## glmM Phosphoglucosamine mutase, Staphylococcus aureus

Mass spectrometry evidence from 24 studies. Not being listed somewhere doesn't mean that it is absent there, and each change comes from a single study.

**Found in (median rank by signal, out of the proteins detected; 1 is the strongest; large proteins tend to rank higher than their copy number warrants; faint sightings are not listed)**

cultured cells  rank 170 of 1300 (21 studies, middle half 130 to 210)

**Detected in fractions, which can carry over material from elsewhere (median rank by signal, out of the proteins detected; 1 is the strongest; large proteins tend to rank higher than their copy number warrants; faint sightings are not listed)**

cultured cells, insoluble fraction  rank 78 of 600 (1 study)
cultured cells, culture medium  rank 230 of 1000 (2 studies, 150 to 320)

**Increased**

sorafenib-resistant isolate (2nd) vs wild type [Staphylococcus aureus NCTC 8325 cells grown in B medium]: 1.6x (n=4)
Stk1 (pknB) disruption vs control sdrE disruption [Staphylococcus aureus USA300 JE2 transposon mutants grown overnight in Todd Hewitt broth]: 1.8x (n=4)
crizotinib (0.5x MIC, 2 h) vs untreated [S. aureus Newman cultured in TSB]: 1.6x (n=3)

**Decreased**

monensin-resistant mutant 3 vs susceptible parent strain [Staphylococcus aureus USA300 JE2 strains grown in Mueller-Hinton broth]: 1.3x (n=2)
6 h vs 3 h of growth [secreted proteins from Staphylococcus aureus USA300 LAC cultures grown in TSB]: 1.7x (n=4)
16 h vs 3 h of growth [secreted proteins from Staphylococcus aureus USA300 LAC cultures grown in TSB]: 1.6x (n=4)

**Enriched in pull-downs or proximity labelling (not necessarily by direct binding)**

ABP2 probe (5 uM) vs DMSO [activity-based probe pull-downs from Staphylococcus aureus cells]: 2.1x (n=3)
ABP4 probe (5 uM) vs DMSO [activity-based probe pull-downs from Staphylococcus aureus cells]: 2.3x (n=3)

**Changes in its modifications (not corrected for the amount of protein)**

S100 phosphorylation (P0C0V7): acidic pH 5.5 vs pH 7.4, wild type [Staphylococcus aureus NCTC 8325 cells]: 2.1x higher (n=4)